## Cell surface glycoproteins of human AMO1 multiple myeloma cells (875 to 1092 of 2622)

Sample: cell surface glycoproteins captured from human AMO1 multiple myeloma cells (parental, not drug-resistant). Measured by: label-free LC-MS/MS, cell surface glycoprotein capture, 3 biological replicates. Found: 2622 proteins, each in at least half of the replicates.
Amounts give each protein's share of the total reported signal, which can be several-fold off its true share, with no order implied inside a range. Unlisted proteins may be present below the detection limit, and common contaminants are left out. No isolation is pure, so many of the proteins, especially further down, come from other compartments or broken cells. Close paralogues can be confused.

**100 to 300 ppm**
Alpha-centractin (ACTR1A): known location: cytoplasm and cytoskeleton; Adenylate cyclase type 7 (ADCY7): known location: membrane; A-kinase anchor protein 8 (AKAP8): known location: nucleus and nucleolus; Rho guanine nucleotide exchange factor 1 (ARHGEF1): known location: cytoplasm and membrane; AT-rich interactive domain-containing protein 2 (ARID2): known location: nucleus; Activating signal cointegrator 1 complex subunit 3 (ASCC3): known location: nucleus and cytoplasm; Polyamine-transporting ATPase 13A3 (ATP13A3): known location: recycling endosome membrane and early endosome membrane; ATP synthase F(1) complex subunit delta, mitochondrial (ATP5F1D): known location: mitochondrion; V-type proton ATPase subunit H (ATP6V1H): known location: cytoplasmic vesicle and clathrin-coated vesicle membrane; Ataxin-10 (ATXN10): known location: cytoplasm and perinuclear region; Ataxin-2-like protein (ATXN2L): known location: membrane and cytoplasm; Transmembrane protein C16orf54 (C16orf54): known location: membrane; Complement component 1 Q subcomponent-binding protein, mitochondrial (C1QBP): known location: mitochondrion and nucleus; Calpain-2 catalytic subunit (CAPN2): known location: cytoplasm and cell membrane; Carnitine O-palmitoyltransferase 1, liver isoform (CPT1A): known location: mitochondrion; ATP-dependent RNA helicase DDX1 (DDX1): known location: nucleus and cytoplasm; Probable ATP-dependent RNA helicase DDX46 (DDX46): known location: nucleus and cajal body; Elongation factor 1-beta (EEF1B2); Transcriptional repressor p66-beta (GATAD2B): known location: nucleus and chromosome; Glutamine amidotransferase-like class 1 domain-containing protein 3, mitochondrial (GATD3): known location: mitochondrion; General transcription factor 3C polypeptide 3 (GTF3C3): known location: nucleus; La-related protein 1 (LARP1): known location: cytoplasm and cytoplasmic granule; Leucine--tRNA ligase, mitochondrial (LARS2): known location: mitochondrion; Leucine-rich repeat-containing protein 59 (LRRC59): known location: microsome membrane and endoplasmic reticulum; Microtubule-actin cross-linking factor 1, isoforms 1/2/3/4/5 (MACF1): known location: cytoplasm and cytoskeleton; Double-strand break repair protein MRE11 (MRE11): known location: nucleus and chromosome; Large ribosomal subunit protein uL3m (MRPL3): known location: mitochondrion; Large ribosomal subunit protein mL37 (MRPL37): known location: mitochondrion; Large ribosomal subunit protein bL9m (MRPL9): known location: mitochondrion; Small ribosomal subunit protein mS35 (MRPS35): known location: mitochondrion.
Small ribosomal subunit protein uS9m (MRPS9): known location: mitochondrion; Neogenin (NEO1): known location: cell membrane; [Pyruvate dehydrogenase (acetyl-transferring)] kinase isozyme 1, mitochondrial (PDK1): known location: mitochondrion; Phosphoinositide 3-kinase regulatory subunit 4 (PIK3R4): known location: late endosome and cytoplasmic vesicle; Inorganic pyrophosphatase 2, mitochondrial (PPA2): known location: mitochondrion; Proteasome subunit alpha type-7 (PSMA7/PSMA8): known location: cytoplasm and nucleus; Polypyrimidine tract-binding protein 1 (PTBP1): known location: nucleus; Sulfhydryl oxidase 2 (QSOX2): known location: membrane and secreted; Ras-related protein Rab-7a (RAB7A): known location: cytoplasmic vesicle and phagosome membrane; Replication factor C subunit 3 (RFC3): known location: nucleus; Roundabout homolog 1 (ROBO1): known location: cell membrane and cell projection; Ribosomal RNA processing protein 1 homolog B (RRP1B): known location: nucleus and nucleolus; Protein S100-A4 (S100A4): known location: secreted and nucleus; Sterile alpha motif domain-containing protein 9 (SAMD9): known location: cytoplasm; Protein transport protein Sec16A (SEC16A): known location: endoplasmic reticulum and Golgi; Translocation protein SEC63 homolog (SEC63): known location: endoplasmic reticulum; Septin-9 (SEPTIN9): known location: cytoplasm and cytoskeleton; Splicing factor 3B subunit 6 (SF3B6): known location: nucleus; Acid sphingomyelinase-like phosphodiesterase 3b (SMPDL3B): known location: secreted and cell membrane; Small nuclear ribonucleoprotein Sm D3 (SNRPD3): known location: cytoplasm and cytosol; Sequestosome-1 (SQSTM1): known location: cytoplasmic vesicle and autophagosome; Thiol S-methyltransferase TMT1A (TMT1A): known location: lipid droplet and endoplasmic reticulum; Tumor necrosis factor receptor superfamily member 17 (TNFRSF17): known location: cell membrane and endomembrane system; Ubiquitin-associated protein 2-like (UBAP2L): known location: nucleus and chromosome; Unhealthy ribosome biogenesis protein 2 homolog (URB2): known location: nucleus and nucleolus; Transcriptional repressor protein YY1 (YY1): known location: nucleus; Zinc finger and BTB domain-containing protein 38 (ZBTB38): known location: nucleus and chromosome; Zinc finger CCCH domain-containing protein 11A (ZC3H11A): known location: nucleus; Zinc finger CCCH-type antiviral protein 1 (ZC3HAV1): known location: cytoplasm and nucleus; Zinc finger RNA-binding protein (ZFR): known location: nucleus and cytoplasm.

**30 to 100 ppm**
ATP-binding cassette sub-family D member 3 (ABCD3): known location: peroxisome; ATP-binding cassette sub-family F member 3 (ABCF3); Arf-GAP with coiled-coil, ANK repeat and PH domain-containing protein 1 (ACAP1): known location: recycling endosome membrane; Long-chain-fatty-acid--CoA ligase 4 (ACSL4): known location: mitochondrion and peroxisome; Alpha-actinin-4 (ACTN4): known location: nucleus and cytoplasm; Adenylate cyclase type 3 (ADCY3): known location: cell membrane and cytoplasm; Aldehyde dehydrogenase family 16 member A1 (ALDH16A1); Cytosolic 10-formyltetrahydrofolate dehydrogenase (ALDH1L1): known location: cytoplasm and cytosol; AP-2 complex subunit alpha-1 (AP2A1): known location: cell membrane and membrane; RNA helicase aquarius (AQR): known location: nucleus and nucleoplasm; Brefeldin A-inhibited guanine nucleotide-exchange protein 2 (ARFGEF2): known location: cytoplasm and membrane; ATP synthase F(0) complex subunit e, mitochondrial (ATP5ME): known location: mitochondrion; ATP synthase F(0) complex subunit f, mitochondrial (ATP5MF): known location: mitochondrion; V-type proton ATPase subunit d 1 (ATP6V0D1): known location: membrane and lysosome; Beta-1,4-galactosyltransferase 3 (B4GALT3): known location: Golgi; D-beta-hydroxybutyrate dehydrogenase, mitochondrial (BDH1): known location: mitochondrion.
Bridge-like lipid transfer protein family member 1 (BLTP1): known location: cell membrane and endoplasmic reticulum; Butyrophilin subfamily 3 member A3 (BTN3A3): known location: cell membrane; Chromobox protein homolog 3 (CBX3): known location: nucleus; Cyclin-T1 (CCNT1): known location: nucleus; Membrane cofactor protein (CD46): known location: cytoplasmic vesicle and secretory vesicle; ATP-dependent Clp protease proteolytic subunit, mitochondrial (CLPP): known location: mitochondrion; Coronin-7 (CORO7): known location: Golgi and cytoplasmic vesicle; Dipeptidyl peptidase 1 (CTSC): known location: lysosome; Coxsackievirus and adenovirus receptor (CXADR): known location: cell membrane and basolateral cell membrane; DDB1- and CUL4-associated factor 1 (DCAF1): known location: cytoplasm and nucleus; DNA damage-binding protein 1 (DDB1): known location: cytoplasm and nucleus; Probable ATP-dependent RNA helicase DDX23 (DDX23): known location: nucleus and chromosome; Probable ATP-dependent RNA helicase DDX41 (DDX41): known location: nucleus and cytoplasm; Probable ATP-dependent RNA helicase DDX52 (DDX52): known location: nucleus and nucleolus; DnaJ homolog subfamily A member 2 (DNAJA2): known location: membrane; DnaJ homolog subfamily C member 11 (DNAJC11): known location: mitochondrion.
Cytoplasmic dynein 1 light intermediate chain 1 (DYNC1LI1): known location: cytoplasm and chromosome; Endothelin-converting enzyme 1 (ECE1): known location: cell membrane; Enoyl-CoA hydratase, mitochondrial (ECHS1): known location: mitochondrion; Enhancer of mRNA-decapping protein 4 (EDC4): known location: cytoplasm and p-body; Elongation factor 1-delta (EEF1D): known location: nucleus; Translation initiation factor eIF2B subunit delta (EIF2B4): known location: cytoplasm and cytosol; Eukaryotic translation initiation factor 5A-1 (EIF5A/EIF5A2/EIF5AL1): known location: cytoplasm and nucleus; Elongin-B (ELOB): known location: nucleus; Elongin-C (ELOC): known location: nucleus; ERO1-like protein alpha (ERO1A): known location: endoplasmic reticulum and Golgi; Oxaloacetate tautomerase FAHD2A, mitochondrial (FAHD2A/FAHD2B): known location: mitochondrion; Fanconi anemia group I protein (FANCI): known location: nucleus and cytoplasm; FAST kinase domain-containing protein 1, mitochondrial (FASTKD1): known location: mitochondrion; FAST kinase domain-containing protein 2, mitochondrial (FASTKD2): known location: mitochondrion; Acidic fibroblast growth factor intracellular-binding protein (FIBP): known location: nucleus and endomembrane system; Choline/ethanolamine transporter FLVCR1 (FLVCR1): known location: cell membrane and mitochondrion.
RNA-binding protein FXR1 (FXR1): known location: cytoplasm and cytoplasmic ribonucleoprotein granule; Golgi-specific brefeldin A-resistance guanine nucleotide exchange factor 1 (GBF1): known location: Golgi and endoplasmic reticulum; Guanine nucleotide-binding protein G(s) subunit alpha isoforms short (GNAS): known location: cell membrane; Golgi membrane protein 1 (GOLM1): known location: Golgi; Hexokinase-2 (HK2): known location: mitochondrion and cytoplasm; Heat shock 70 kDa protein 1B (HSPA1B/HSPA1A): known location: cytoplasm and cytoskeleton; Heat shock protein 105 kDa (HSPH1): known location: cytoplasm; Interferon alpha/beta receptor 1 (IFNAR1): known location: cell membrane and late endosome; Ras GTPase-activating-like protein IQGAP1 (IQGAP1): known location: cell membrane and nucleus; Tyrosine-protein kinase JAK1 (JAK1): known location: endomembrane system; Leukocyte-associated immunoglobulin-like receptor 1 (LAIR1): known location: cell membrane; Lysocardiolipin acyltransferase 1 (LCLAT1): known location: endoplasmic reticulum; Lamin-B2 (LMNB2): known location: nucleus; Lysophosphatidylcholine acyltransferase 1 (LPCAT1): known location: endoplasmic reticulum and Golgi; Putative RNA-binding protein Luc7-like 2 (LUC7L2): known location: nucleus and nucleoplasm; Luc7-like protein 3 (LUC7L3): known location: nucleus.
m-AAA protease-interacting protein 1, mitochondrial (MAIP1): known location: mitochondrion; Dual specificity mitogen-activated protein kinase kinase 1 (MAP2K1): known location: cytoplasm and cytoskeleton; Muscleblind-like protein 1 (MBNL1/MBNL2): known location: nucleus and cytoplasm; Membrane-bound acylglycerophosphatidylinositol O-acyltransferase MBOAT7 (MBOAT7): known location: endoplasmic reticulum; NAD-dependent malic enzyme, mitochondrial (ME2): known location: mitochondrion; Hepatocyte growth factor receptor (MET): known location: membrane and secreted; eEF1A lysine and N-terminal methyltransferase (METTL13): known location: cytoplasm and nucleus; Malectin (MLEC): known location: endoplasmic reticulum; Protein MON2 homolog (MON2): known location: early endosome membrane; Large ribosomal subunit protein uL13m (MRPL13): known location: mitochondrion; Small ribosomal subunit protein uS15m (MRPS15): known location: mitochondrion; Small ribosomal subunit protein mS27 (MRPS27): known location: cytoplasm and mitochondrion; Small ribosomal subunit protein mS34 (MRPS34): known location: mitochondrion; Protein misato homolog 1 (MSTO1): known location: mitochondrion and cytoplasm; Exosome RNA helicase MTR4 (MTREX): known location: nucleus and nucleoplasm; E3 ubiquitin-protein ligase MYCBP2 (MYCBP2): known location: nucleus and cell projection.
Unconventional myosin-Ic (MYO1C): known location: cytoplasm and nucleus; N-alpha-acetyltransferase 15, NatA auxiliary subunit (NAA15): known location: cytoplasm and nucleus; Condensin complex subunit 3 (NCAPG): known location: nucleus and cytoplasm; Nucleoporin NDC1 (NDC1): known location: nucleus and nuclear pore complex; NADH dehydrogenase [ubiquinone] iron-sulfur protein 7, mitochondrial (NDUFS7): known location: mitochondrion; NADH dehydrogenase [ubiquinone] iron-sulfur protein 8, mitochondrial (NDUFS8): known location: mitochondrion; Nucleoside diphosphate kinase A (NME1): known location: cytoplasm and nucleus; Nucleolar MIF4G domain-containing protein 1 (NOM1): known location: nucleus and nucleolus; Nuclear pore complex protein Nup153 (NUP153): known location: nucleus and nuclear pore complex; Nucleoporin NUP188 (NUP188): known location: nucleus and nuclear pore complex; 2-oxoglutarate dehydrogenase complex component E1 (OGDH): known location: mitochondrion and nucleus; Mitochondrial inner membrane protein OXA1L (OXA1L): known location: mitochondrion; Polyadenylate-binding protein 4 (PABPC4): known location: cytoplasm; GPI-anchor transamidase (PIGK): known location: endoplasmic reticulum; RNA-binding protein PNO1 (PNO1): known location: nucleus and nucleolus; DNA polymerase delta catalytic subunit (POLD1): known location: nucleus.
Peroxiredoxin-6 (PRDX6): known location: cytoplasm and lysosome; Glucosidase 2 subunit beta (PRKCSH): known location: endoplasmic reticulum; Serine/threonine-protein kinase D2 (PRKD2): known location: cytoplasm and cell membrane; Protein arginine N-methyltransferase 1 (PRMT1): known location: nucleus and nucleoplasm; Ribose-phosphate pyrophosphokinase 2 (PRPS2); Proteasome subunit alpha type-5 (PSMA5): known location: cytoplasm and nucleus; 26S proteasome regulatory subunit 10B (PSMC6): known location: cytoplasm and nucleus; Phosphatidylserine synthase 1 (PTDSS1): known location: endoplasmic reticulum; Tyrosine-protein phosphatase non-receptor type 6 (PTPN6): known location: cytoplasm and nucleus; Ras-related protein Rab-10 (RAB10): known location: cytoplasmic vesicle membrane and Golgi; Ras-related protein Rab-27A (RAB27A): known location: membrane and melanosome; Ran-specific GTPase-activating protein (RANBP1); Protein RCC2 (RCC2): known location: nucleus and nucleolus; Telomere-associated protein RIF1 (RIF1): known location: nucleus and chromosome; Ribonuclease inhibitor (RNH1): known location: cytoplasm and nucleus; Ribosomal protein uL24-like (RPL26L1).
Ribonuclease P protein subunit p30 (RPP30): known location: nucleus and nucleolus; Small ribosomal subunit protein uS14 (RPS29): known location: cytoplasm and cytosol; Sorting and assembly machinery component 50 homolog (SAMM50): known location: mitochondrion and cytoplasm; Sentrin-specific protease 3 (SENP3): known location: nucleus and nucleolus; SERPINE1 mRNA-binding protein 1 (SERBP1): known location: cytoplasm and nucleus; Superkiller complex protein 2 (SKIC2): known location: nucleus and cytoplasm; Thiamine transporter 1 (SLC19A2): known location: cell membrane; Mitochondrial ornithine transporter 1 (SLC25A15): known location: mitochondrion; Small cell adhesion glycoprotein (SMAGP): known location: cell membrane and cytoplasmic vesicle membrane; SWI/SNF-related matrix-associated actin-dependent regulator of chromatin subfamily A member 2 (SMARCA2): known location: nucleus; SWI/SNF-related matrix-associated actin-dependent regulator of chromatin subfamily D member 2 (SMARCD2): known location: nucleus; U2 small nuclear ribonucleoprotein A' (SNRPA1): known location: nucleus; NHP2-like protein 1 (SNU13): known location: nucleus and nucleolus; Signal peptidase complex subunit 1 (SPCS1): known location: endoplasmic reticulum; Helicase SRCAP (SRCAP): known location: nucleus; Signal recognition particle 14 kDa protein (SRP14): known location: cytoplasm.
Serine/arginine repetitive matrix protein 1 (SRRM1): known location: nucleus; Serine/arginine-rich splicing factor 6 (SRSF6): known location: nucleus; Activated RNA polymerase II transcriptional coactivator p15 (SUB1): known location: nucleus; Serine/threonine-protein kinase TBK1 (TBK1): known location: cytoplasm; Transducin beta-like protein 2 (TBL2); FAST kinase domain-containing protein 4 (TBRG4): known location: mitochondrion; Testin (TES): known location: cytoplasm and cell junction; Transcription factor A, mitochondrial (TFAM): known location: mitochondrion; Transmembrane channel-like protein 8 (TMC8): known location: endoplasmic reticulum and Golgi; Calcium load-activated calcium channel (TMCO1): known location: endoplasmic reticulum and Golgi; Transmembrane emp24 domain-containing protein 3 (TMED3): known location: endoplasmic reticulum and Golgi; Transmembrane protein 126A (TMEM126A): known location: mitochondrion; Thioredoxin-related transmembrane protein 1 (TMX1): known location: endoplasmic reticulum and mitochondrion; Tropomyosin alpha-3 chain (TPM3): known location: cytoplasm and cytoskeleton; Nucleoprotein TPR (TPR): known location: nucleus and nuclear pore complex; E3 ubiquitin/ISG15 ligase TRIM25 (TRIM25): known location: cytoplasm and stress granule.
E3 ubiquitin-protein ligase TRIP12 (TRIP12): known location: nucleus and nucleoplasm; Tubulin alpha-1A chain (TUBA1A): known location: cytoplasm and cytoskeleton; Tubulin beta-8 chain (TUBB8): known location: cytoplasm and cytoskeleton; Gamma-tubulin complex component 2 (TUBGCP2): known location: cytoplasm and cytoskeleton; Protein unc-45 homolog A (UNC45A): known location: cytoplasm and perinuclear region; U3 small nucleolar RNA-associated protein 18 homolog (UTP18): known location: nucleus and nucleolus; Intermembrane lipid transfer protein VPS13C (VPS13C): known location: mitochondrion and lipid droplet; Vacuolar protein sorting-associated protein 4A (VPS4A): known location: late endosome membrane and midbody; Vacuolar protein sorting-associated protein 4B (VPS4B): known location: late endosome membrane; Tryptophan--tRNA ligase, cytoplasmic (WARS1): known location: cytoplasm; YTH domain-containing family protein 2 (YTHDF2): known location: cytoplasm and cytosol; 14-3-3 protein gamma (YWHAG): known location: cytoplasm and cytosol; Palmitoyltransferase ZDHHC5 (ZDHHC5): known location: cell membrane and synapse; DBIRD complex subunit ZNF326 (ZNF326): known location: nucleus.